# Gpr34, Probable G-protein coupled receptor 34, Mus musculus

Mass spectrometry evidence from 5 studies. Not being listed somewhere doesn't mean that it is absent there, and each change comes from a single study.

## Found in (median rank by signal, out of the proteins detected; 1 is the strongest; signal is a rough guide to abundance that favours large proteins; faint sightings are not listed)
microglia	#1600 of 7000 (5 studies, 890 to 4900)

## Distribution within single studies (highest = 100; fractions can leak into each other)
microglia 100, cultured microglia 12

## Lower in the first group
APP NL-G-F knock-in vs wild type, 6 months old, in CD11b-positive microglia isolated from cerebrum of mice: 1.7-fold (n=3)
APP NL-G-F knock-in vs wild type, 12 months old, in CD11b-positive microglia isolated from cerebrum of mice: 2-fold (n=3)